Title: NADH dehydrogenase (XP_003359029.4), Sus scrofa

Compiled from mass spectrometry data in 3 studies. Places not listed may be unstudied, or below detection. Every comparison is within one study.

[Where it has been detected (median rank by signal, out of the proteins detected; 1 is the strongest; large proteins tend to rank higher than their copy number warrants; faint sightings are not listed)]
- heart: rank 290 of 1300 (2 studies, 240 to 330)
- skeletal muscle (thigh): rank 540 of 1700 (1 study)
- skeletal muscle: rank 540 of 1800 (2 studies, 460 to 620)
- skeletal muscle (upper arm): rank 560 of 1600 (1 study)
- triceps brachii muscle: rank 530 of 950 (1 study)
- biceps femoris muscle: rank 600 of 910 (1 study)
- muscle satellite cells: rank 1200 of 2700 (1 study)

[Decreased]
- DMD exon 52 deletion vs wild type, younger than 1 week, in skeletal muscle of domestic pigs: 1.6× (n=4)